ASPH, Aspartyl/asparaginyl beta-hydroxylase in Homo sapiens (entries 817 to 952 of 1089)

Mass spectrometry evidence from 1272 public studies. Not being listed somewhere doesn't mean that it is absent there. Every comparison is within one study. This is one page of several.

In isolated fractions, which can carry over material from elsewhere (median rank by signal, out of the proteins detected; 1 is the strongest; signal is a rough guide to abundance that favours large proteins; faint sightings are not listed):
  A549 cells, nucleus | #370 of 1500 (1 study)
  RPE-1 cells, cell-derived extracellular matrix | #330 of 1200 (1 study)
  PC-3 cells, extracellular vesicles | #580 of 3600 (1 study)
  ascites, extracellular vesicles | #470 of 2400 (2 studies, 300 to 640)
  lung adenocarcinoma cell lines, membranes | #460 of 2200 (1 study)
  plasma cells, cell surface | #590 of 3500 (1 study)
  appendix, lysosome-enriched fraction | #460 of 2100 (1 study)
  skin, amyloid fibril extract | #440 of 1900 (1 study)
  pancreatic cancer cell lines, culture medium | #450 of 1800 (1 study)
  HBEC34-KT cells, culture medium | #780 of 5000 (1 study)
  Huh7 cells, cytoplasm | #840 of 5700 (1 study)
  SH-SY5Y cells, extracellular neuromelanin-like granules | #490 of 1900 (1 study)
  SK-BR-3 cells, membranes | #560 of 2500 (1 study)
  hippocampus, lysis buffer extract | #760 of 4300 (1 study)
  foreskin fibroblasts, nucleus | #780 of 4500 (1 study)
  hippocampus, RIPA buffer extract | #760 of 4200 (1 study)
  HEK293 cells, mitochondria | #980 of 6900 (3 studies, 630 to 1100)
  HEK293T cells, mitochondria | #620 of 2700 (1 study)
  Ewing sarcoma xenograft tumors, plasma membrane (Homo sapiens with Mus musculus) | #520 of 1800 (1 study)
  SK-N-BE(2)-C cells, plasma membrane | #880 of 4900 (1 study)
  kidney organoids, cellular fraction | #850 of 4100 (1 study)
  NLF cells, plasma membrane | #890 of 4300 (1 study)
  Huh7 cells, nucleus | #890 of 4200 (1 study)
  IMR-5 cells, plasma membrane | #930 of 4500 (1 study)
  liver, low-speed pellet | #840 of 3600 (1 study)
  16HBE14o- cells, microvesicles (Homo sapiens with Mycobacteroides abscessus) | #960 of 4500 (1 study)
  rhabdomyosarcoma cells, membranes | #840 of 3300 (1 study)
  HCT116 cells, cytoplasm | #780 of 2700 (1 study)
  spinal cord, synaptoneurosomes | #1100 of 5500 (1 study)
  BEAS-2B cells, cytoplasm | #940 of 3800 (1 study)
  cerebral cortex, microvessels | #1300 of 6100 (1 study)
  U2OS cells, mitochondria-enriched membranes | #1000 of 3900 (1 study)
  BEAS-2B cells, nucleus | #1000 of 3600 (1 study)
  IMR-90 cells, soluble fraction | #1500 of 7100 (1 study)
  MDA-MB-231 cells, nucleus | #1200 of 4600 (1 study)
  HEK293 cells, chromatin | #1300 of 4500 (1 study)
  MDA-MB-231 cells, membranes | #1300 of 4300 (1 study)
  cerebral cortex, synaptoneurosomes | #1600 of 5400 (1 study)
  HEK293F cells, cytoplasm | #1700 of 5700 (1 study)

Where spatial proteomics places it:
  endoplasmic reticulum | U2OS cells, Flp-In 293 cells, MRC-5 cells, fibroblasts, HFFF2 cells, liver, HEK293 cells, SGBS adipocytes, THP-1 cells, iNeurons, CFBE41o- cells

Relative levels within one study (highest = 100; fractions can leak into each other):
  pleura cancer cell lines 100, biliary tract cancer cell lines 85, thyroid cancer cells 72, autonomic ganglia cancer cell lines 53, down to haematopoietic and lymphoid cancer cell lines 10
  hCMEC/D3 cells crude membranes 100, hCMEC/D3 cells plasma membrane 66, HBMEC/ciB cells crude membranes 55, HBMEC/ciB cells plasma membrane 31
  HCC70 cells 100, HCC1569 cells 93, HCC1954 cells 78, HCC1937 cells 70, down to LCC2 cells 31
  HCC38 cells 100, BT-20 cells 68, HCC1143 cells 67, MDA-MB-157 cells 48, down to MCF7 cells 25
  MDA-MB-453 cells 100, HCC1599 cells 69, MDA-MB-231 cells 69, BT-549 cells 65, down to SUM185PE cells 45
  hepatic stellate cells 100, hepatocytes 64, liver sinusoidal endothelial cells 44, Kupffer cells 23
  foreskin fibroblasts 100, embryoid bodies 17, induced pluripotent stem cells 14
  HT-29 cells 100, RKO cells 63, induced pluripotent stem cells 21
  foreskin fibroblasts 100, embryoid bodies 47, embryonic stem cells 28
  foreskin fibroblasts 100, embryoid bodies 26, embryonic stem cells 24
  A-498 cells 100, Caki-2 cells 21, ECRF24 cells 8, Caki-1 cells 7, down to ACHN cells 4
  MDA-MB-415 cells 100, BT-20 cells 83, HCC1937 cells 60, T47D cells 9, down to MCF7 cells 4
  KG-1 cells 100, MM1 cells 70, KG-1a cells 52, Kasumi-1 cells 32, down to PL-21 cells 1
  RPMI-7951 cells 100, A375 cells 36, SK-MEL-3 cells 33, SH-4 cells 30, down to G-361 cells 14
  697 cells 100, NALL-1 cells 99, ALL-PO cells 89, TMD5 cells 86, down to COG-LL-394h cells 12
  SU.86.86 cells 100, TT cells 9, KYSE-270 cells 8, COR-L24 cells 2
  foreskin fibroblasts 100, 2102Ep cells 5, embryonic stem cells 2
  PNT2 cells membranes 100, Caco-2 cells membranes 95, SK-BR-3 cells membranes 27
  iPSC-derived endothelial cells 100, HUVEC 89, induced pluripotent stem cells 27
  fractions of trophectoderm stem cells: nanovesicles 100, whole 33, extracellular vesicles 18
  SK-N-AS cells 100, CAL-33 cells 58, HEK293T cells 17, Jurkat cells 4
  adipocytes 100, white adipose tissue 57, stromal vascular fraction 41
  RPE1 cells 100, HCT116 cells 53, U2OS cells 51, HEK293T cells 18
  SNU-387 cells 100, HepG2 cells 70, HuH-1 cells 51, Huh7 cells 46, down to HLE cells 12
  LPS141 cells 100, NCI-H2030 cells 98, NCI-H1975 cells 69, SK-MEL-147 cells 41, down to Jurkat cells 4
  cancer-associated fibroblasts culture medium 100, colorectal cancer cell lines culture medium 68, lung cancer cell lines culture medium 54, pancreatic cancer cell lines culture medium 50
  AsPC-1 cells 100, SW1990 cells 95, HPAC cells 89, Panc 10.05 cells 83, down to MIA PaCa-2 cells 23
  A549 cells 100, LNCaP cells 23, HepG2 cells 22, GAMG cells 17, down to K562 cells 1
  SNU-387 cells 100, HepG2 cells 72, HuH-1 cells 53, Huh7 cells 46, down to HLE cells 12
  NCI-H1437 cells culture medium 100, NCI-H1975 cells culture medium 21, NCI-H23 cells culture medium 9
  KURAMOCHI cells 100, SK-OV-3 cells 67, ES-2 cells 61, IGROV1 cells 39, down to NIH:OVCAR-3 cells 20
  gastric tumor tissue 100, gastric tumor stroma 57, gastric tumor tissue immune cells 39
  fractions of neural stem cells: nucleus 100, whole 55, cytosol 48
  fractions of HEK293T cells: REEP5-positive ER membrane vesicles 100, microsomes 20, whole 10
  fractions of HEK293T cells: SEC61b-positive ER membrane vesicles 100, microsomes 22, whole 9
  fractions of MDA-MB-231 cells: motile vesicles 100, large extracellular vesicles 51, blebbisomes 49, small extracellular vesicles 13

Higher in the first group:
  human 1BR3-hTERT immortalized fibroblasts | 6 Gy irradiation (48 h) vs untreated, in PBRM1 knockout cells | 1.4× (n=2)
  human A1847 ovarian cancer cells | dBET6-resistant vs parental | 1.7× (n=4)
  human A1847 ovarian cancer cells | thalidomide-degrader-resistant vs parental | 1.7× (n=4)
  human A431 epidermoid carcinoma cells | gefitinib (48 h) vs untreated, both with BCL6 siRNA | 1.4× (n=3)
  human A673 Ewing sarcoma cells with doxycycline-inducible EWSR1-FLI1 shRNA | doxycycline-induced EWSR1-FLI1 knockdown vs untreated | 2× (n=3)
  sorted CD14++CD16- classical blood monocytes of adults | ARDS vs healthy control | 3.5× (n=4)
  human bone marrow-derived mesenchymal stromal cells expanded in culture | adipogenic differentiation (14 days) vs undifferentiated | 5.1× (n=5)
  brain tissue from human donors | c9+FTLD-TDP vs healthy control | 1.8× (n=10)
  human Caki-1 clear cell renal carcinoma cells | ERRα shRNA knockdown vs control shRNA | 1.8× (n=3)
  human colon cancer epithelial cells in culture | PCM554 vs control | 1.6× (n=3)
  colorectal adenocarcinoma tissue of colorectal cancer patients vs colonic mucosa of colorectal cancer patients | colorectal adenocarcinoma vs matched benign colonic mucosa | 1.6× (n=15)
  cultured human cells | covalent PIN1 inhibitor CL41 vs DMSO | 1.4× (n=2)
  cultured human cells | covalent PIN1 inhibitor CL71 vs DMSO | 1.3× (n=2)
  human neocortex-derived neuroepithelial stem cell cultures | 30 days of differentiation vs undifferentiated stem cells | 2.4× (n=3)
  human neocortex-derived neuroepithelial stem cell cultures | 60 days of differentiation vs undifferentiated stem cells | 3.8× (n=3)
  human neocortex-derived neuroepithelial stem cell cultures | 90 days of differentiation vs undifferentiated stem cells | 4.2× (n=3)
  human neocortex-derived neuroepithelial stem cell cultures | 120 days of differentiation vs undifferentiated stem cells | 2.3× (n=2)
  adipocytes differentiated in culture from stromal vascular fraction cells of human subcutaneous adipose tissue | rosiglitazone vs solvent control | 2.6× (n=7)
  embryoid bodies differentiated from human H9 embryonic stem cells vs human H9 embryonic stem cells | embryoid body differentiation vs undifferentiated stem cells | 1.6× (n=3)
  human EW-3 Ewing sarcoma cells with doxycycline-inducible EWSR1-ERG shRNA | doxycycline-induced EWSR1-ERG knockdown vs untreated | 1.8× (n=3)
  microdissected parenchymal regions of pancreas from pancreatic ductal adenocarcinoma patients | neoplastic parenchyma vs histologically healthy acinar parenchyma | 5.3× (n=9)
  human HCT116 colorectal cancer cells | CSC-enriched spheroids in serum-free 3D culture vs adherent parental cells in serum-containing medium | 1.7× (n=3)
  human HEK293 cells | MRPS27 knockout vs wild type | 2.3× (n=4)
  human Hep3B hepatoma cells with endogenous PNPLA3 (HiBiT-tagged) | PNPLA3-I148M vs wild-type PNPLA3 | 1.5× (n=8)
  human Hep3B hepatoma cells with endogenous PNPLA3 (HiBiT-tagged) | PNPLA3-I148M vs wild-type PNPLA3, both treated with oleic acid for 16 h | 1.4× (n=8)
  differentiated human HepaRG hepatocyte-like cells | high-dose deoxynivalenol vs DMSO vehicle | 1.5× (n=4)
  human induced pluripotent stem cells undergoing hepatogenic differentiation | day 12 of HC3X differentiation vs day 0 undifferentiated | 7.9× (n=4)
  human induced pluripotent stem cells undergoing hepatogenic differentiation | day 20 of HC3X differentiation vs day 0 undifferentiated | 7.9× (n=4)
  human HFFF-TERT fibroblasts, cell-surface glycoprotein enrichment | vaccinia virus infection (18 h) vs mock | 2.1× (n=2)
  cell surface of human HF-TERT fibroblasts infected with HCMV for 72 h | HCMV lacking UL148 and UL148D vs wild-type HCMV | 1.8× (n=2)
  human HT-1080 fibrosarcoma cells | miR-940 overexpression vs control pre-miR transfection | 2.4× (n=4)
  human HT-1080 fibrosarcoma cells | RSL3 vs vehicle (DMSO) | 1.5× (n=3)
  human HT-1080 cells | PSTK knockout vs wild type | 1.7× (n=5)
  human HT-1080 cells | PSTK knockout vs wild type, both treated with BSO | 1.8× (n=5)
  proliferative early-passage human IMR90 lung fibroblasts | Inflachromene (5 days) vs untreated | 2.2× (n=3)
  proliferative early-passage human IMR90 lung fibroblasts | serum starvation (0.01% FBS, 1 day) vs complete medium | 2× (n=3)
  induced hepatocytes differentiated from human iPSCs in culture vs human induced pluripotent stem cells | induced hepatocytes vs iPSCs, both control | 4.8× (n=5)
  H9 human embryonic stem cells differentiating into induced neurons by NGN2 induction | day 4 vs day 0 of neuronal differentiation | 1.3× (n=2)
  H9 human embryonic stem cells differentiating into induced neurons by NGN2 induction | day 6 vs day 0 of neuronal differentiation | 1.4× (n=2)
  small extracellular vesicles from the supernatant of human iPSC-derived astrocytes | JC polyomavirus infection (day 21) vs mock infection | 2× (n=4)
  small extracellular vesicles from the supernatant of human iPSC-derived astrocytes | JC polyomavirus infection (day 28) vs mock infection | 1.7× (n=4)
  human iPSC-derived cardiomyocytes | day 60 vs day 5 of maturation, wild type | 2.4× (n=3)
  human iPSC-derived cardiomyocytes | day 60 vs day 5 of maturation, cTnC D65A mutant | 2.4× (n=3)
  human iPSC-derived endothelial cells vs human induced pluripotent stem cells | iPSC-derived endothelial cells (day 21) vs undifferentiated iPSCs | 3.7× (n=3)
  human induced pluripotent stem cells differentiated into keratinocytes in culture | day 17 of differentiation vs day 0 | 2.8× (n=5)
  human KOLF2.1J iPSCs differentiated into neurons in culture | day 3 of neuronal differentiation vs undifferentiated iPSCs | 1.8× (n=5)
  human Ff-I01 iPSCs differentiated into hepatocyte-like cells in 2D culture | day 4 of differentiation vs day 0 iPSCs | 1.6× (n=2)
  human Ff-I01 iPSCs differentiated into hepatocyte-like cells in 2D culture | day 7 of differentiation vs day 0 iPSCs | 1.5× (n=3)
  human Ff-I01 iPSCs differentiated into hepatocyte-like cells in 2D culture | day 9 of differentiation vs day 0 iPSCs | 1.8× (n=3)
  human Ff-I01 iPSCs differentiated into hepatocyte-like cells in 2D culture | day 11 of differentiation vs day 0 iPSCs | 4× (n=3); this study has 3 more such comparisons
  human K562 cells with SNORD127 gene inactivated | PMA vs untreated, in SNORD127-inactivated cells | 2.5× (n=3)
  human K562 cells with SNORD98 gene inactivated | PMA vs untreated, in SNORD98-inactivated cells | 2.6× (n=4)
  human K562 cells with SNORD91A gene inactivated | PMA vs untreated, in SNORD91A-inactivated cells | 2.1× (n=4)
  liver tissue of hepatocellular carcinoma patients | hepatocellular carcinoma tumor vs matched adjacent non-tumor tissue | 1.6× (n=8)
  immune cell-depleted cell pellets (tumor, hepatocyte and stromal cells) from liver tissue of patients with hepatocellular carcinoma | hepatocellular carcinoma tumor vs adjacent non-tumorous liver | 2.2× (n=29)
  human LNCaP cells | compound T (48 h) vs DMSO | 1.7× (n=3)
  surgically resected lung tissue from lung adenocarcinoma patients | lung adenocarcinoma vs matched adjacent normal lung | 2.3× (n=22)
  membrane proteins from human lung adenocarcinoma cell lines | CL1-5 cell line vs CL1-0 cell line | 19× (n=3)
  monocyte-derived myeloid cells from healthy human blood donors vs monocytes from healthy human blood donors | M1 macrophages vs monocytes | 6.8× (n=3)
  monocyte-derived myeloid cells from healthy human blood donors vs monocytes from healthy human blood donors | M2 macrophages vs monocytes | 6.7× (n=3)